**Anionic metabolites in feces of germ-free C57BL/6 mice colonized with Escherichia coli**

Germ-free C57BL/6 mice were given a single gut bacterium, Escherichia coli, by gavage. E. coli is a facultative anaerobe that carries out mixed-acid fermentation. Freeze-dried feces were analysed by capillary electrophoresis time-of-flight mass spectrometry, in a panel covering mainly carboxylic acids, sugar phosphates and nucleotides.

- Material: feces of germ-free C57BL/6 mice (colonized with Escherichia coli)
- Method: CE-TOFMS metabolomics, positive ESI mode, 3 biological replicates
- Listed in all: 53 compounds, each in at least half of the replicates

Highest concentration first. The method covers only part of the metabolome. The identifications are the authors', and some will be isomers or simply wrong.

1. 3-Phenylpropionic acid
2. Succinic acid
3. Lactic acid
4. Taurocholic acid
5. Citric acid
6. 3-(2-Hydroxyphenyl)propanoic acid
7. Phenyllactic acid
8. Malic acid
9. N-Acetyl-beta-alanine
10. Threonic acid
11. S-Sulfocysteine
12. 2-Oxoglutaric acid
13. Fumaric acid
14. Glyceric acid
15. Malonic acid
16. Indoxyl sulfate
17. 5-Oxoproline
18. Glutaric acid
19. Propionic acid
20. cis-Aconitic acid
21. Ferulic acid
22. 4-Methyl-2-oxopentanoic acid
23. Isethionic acid
24. Glycerol 3-phosphate
25. Isocitric acid
26. 3-Ureidopropionic acid
27. Orotic acid
28. Nicotinic acid
29. N-Acetylglutamic acid
30. 2-Hydroxypentanoic acid
31. 2-Hydroxyglutaric acid
32. Uric acid
33. 3-Hydroxybutyric acid
34. Levulinic acid
35. Adipic acid
36. Methyl sulfate
37. Azelaic acid
38. Mucic acid
39. 3-Hydroxy-3-methylglutaric acid
40. 2-Oxoisovaleric acid
41. 2-Hydroxybutyric acid
42. Citramalic acid
43. 4-Acetylbutyric acid
44. Isovaleric acid
45. Cysteic acid
46. Quinolinic acid
47. Citraconic acid
48. Valeric acid
49. Carbamoylaspartic acid
50. Pimelic acid
51. ADP
52. CMP
53. Sebacic acid

Succinic and lactic acids, both products of mixed-acid fermentation, are prominent. Indoxyl sulfate appears; the host makes it from indole that E. coli releases from tryptophan. Taurocholic acid is abundant and cholic acid is not detected.